**Caenorhabditis elegans Probable ATP synthase subunit g 2, mitochondrial (asg-2)**

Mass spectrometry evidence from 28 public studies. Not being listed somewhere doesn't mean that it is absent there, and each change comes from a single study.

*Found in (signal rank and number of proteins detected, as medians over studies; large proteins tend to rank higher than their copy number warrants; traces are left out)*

L4 larva | #220 of 3800 (2 studies, 170 to 260)
whole body | #280 of 5100 (6 studies, 79 to 400)
larva | #280 of 3300 (1 study)
dauer larva | #280 of 3100 (1 study)
adult worm | #250 of 2100 (1 study)
intestine | #270 of 2100 (1 study)
gravid adult | #410 of 3400 (1 study)
whole organism | #480 of 4100 (6 studies, 130 to 950)
whole worm | #440 of 1400 (1 study)
young adult | #690 of 3000 (4 studies, 190 to 720)
whole animal | #980 of 4700 (4 studies, 320 to 1400)
gonad | #1300 of 2500 (1 study)

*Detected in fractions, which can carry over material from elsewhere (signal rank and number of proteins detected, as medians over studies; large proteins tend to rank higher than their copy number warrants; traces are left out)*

L4 larva, mitochondria | #120 of 5900 (1 study)
whole animal, polysomes | #170 of 2900 (1 study)
whole-animal lysate, insoluble fraction | #240 of 2700 (1 study)
whole animal, insoluble fraction | #600 of 3900 (1 study)
whole-animal lysate, soluble fraction | #710 of 4000 (1 study)

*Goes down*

day 6 vs day 0, wild type [insoluble protein aggregates from Caenorhabditis elegans]: 2-fold (n=3)
added Sip1 vs no added chaperone [soluble fraction of lysate from non-synchronized hsp-17 deletion Caenorhabditis elegans heated at 37 °C]: 1.6-fold (n=4)
added Sip1 vs no added chaperone [insoluble fraction of lysate from non-synchronized hsp-17 deletion Caenorhabditis elegans heated at 37 °C]: 1.6-fold (n=4)
day 5 vs day 1 of adulthood, wild type [whole adult C. elegans worms]: 2-fold (n=4)
day 15 vs day 1 of adulthood, wild type [whole adult C. elegans worms]: 3.1-fold (n=4)

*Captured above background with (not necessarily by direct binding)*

anti-Lys48-linked polyubiquitin IP vs anti-FLAG control IP [immunoprecipitates from wild-type Caenorhabditis elegans at day 5 of adulthood]: 5.5-fold (n=3)

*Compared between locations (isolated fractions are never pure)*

gonad vs intestine, single-worm tissue [Caenorhabditis elegans]: 14-fold lower (n=6)
gonad vs intestine, tissue pooled from five worms [Caenorhabditis elegans]: 22-fold lower (n=4)
gonad vs intestine [Caenorhabditis elegans]: 43-fold lower (n=3)